## Saccharomyces cerevisiae Ran-specific GTPase-activating protein 30 (YRB30)

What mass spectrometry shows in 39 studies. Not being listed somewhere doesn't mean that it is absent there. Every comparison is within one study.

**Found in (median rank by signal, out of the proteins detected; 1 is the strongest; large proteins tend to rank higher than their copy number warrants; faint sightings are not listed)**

* cultured cells  no. 2000 of 3700 (37 studies, middle half 1600 to 2300)

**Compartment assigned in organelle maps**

* cytosol  yeast cells

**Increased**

* tunicamycin (4 h) vs untreated, in wild-type Saccharomyces cerevisiae cells grown in SCD medium: 1.5-fold (n=4)
* nitrogen limitation (C/N 30) vs carbon limitation, in Saccharomyces cerevisiae chemostat cultures at dilution rate 0.2 per hour: 1.4-fold (n=2)
* nitrogen limitation (C/N 50) vs carbon limitation, in Saccharomyces cerevisiae chemostat cultures at dilution rate 0.2 per hour: 1.7-fold (n=2)
* Zeocin vs untreated, in wild-type cells, in chromatin fraction of alpha-factor G1-arrested Saccharomyces cerevisiae cells: 1.4-fold (n=3)
* desiccated and rehydrated soluble fraction vs total lysate, in clarified lysate of Saccharomyces cerevisiae BY4742 cells from log-phase culture: 2.2-fold (n=3)
* ethanol vs glucose as carbon source, wild type, in Saccharomyces cerevisiae cells: 1.5-fold (n=4)